## Arabidopsis thaliana ELC – Protein ELC [Q9LHG8]

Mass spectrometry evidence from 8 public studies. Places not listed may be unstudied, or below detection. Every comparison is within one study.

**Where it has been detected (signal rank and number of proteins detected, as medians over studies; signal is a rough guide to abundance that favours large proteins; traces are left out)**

whole plant; #4500 of 8400 (2 studies, 4400 to 4700)
seed; #4700 of 7800 (1 study)

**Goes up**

phosphate vs phosphate-starved [Arabidopsis thaliana suspension cell cultures]: 1.6× (n=4)
Cvi-0 vs Col-0, imbibed seeds, monosomal fraction [seeds of Arabidopsis thaliana accession Cvi-0 vs seeds of Arabidopsis thaliana accession Col-0]: 5.4× (n=3)

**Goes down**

imbibed (48 h) vs after-ripened seeds, monosomal fraction [seeds of Arabidopsis thaliana accession Col-0]: 4.4× (n=3)
carbon starvation vs control with carbon [Arabidopsis thaliana Col-0 plants]: quantified only in control (n=4)
nitrogen starvation vs control with nitrogen [Arabidopsis thaliana Col-0 plants]: 2× (n=4)
carbon starvation vs control with carbon, in atg5 knockout [Arabidopsis thaliana plants]: 1.9× (n=4)
carbon starvation vs control with carbon, in atg7 knockout [Arabidopsis thaliana plants]: 2.3× (n=4)
nitrogen starvation vs control with nitrogen, in atg8 nine-gene mutant [Arabidopsis thaliana plants]: 1.8× (n=4)

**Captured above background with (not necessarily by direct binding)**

GBPL3-TurboID-3HA pull-down vs wild-type control pull-down [streptavidin pull-downs from biotin-treated 7-day-old Arabidopsis thaliana seedlings]: quantified only in GBPL3 bait (n=2)
GFP-FREE1 pull-down vs GFP alone [anti-GFP pull-downs from Arabidopsis thaliana seedlings]: quantified only in GFP-FREE1 (n=3)
PNET1-TurboID pull-down vs wild type [streptavidin pull-downs of biotinylated proteins from 4-day-old Arabidopsis thaliana seedlings]: quantified only in PNET1-TurboID (n=2)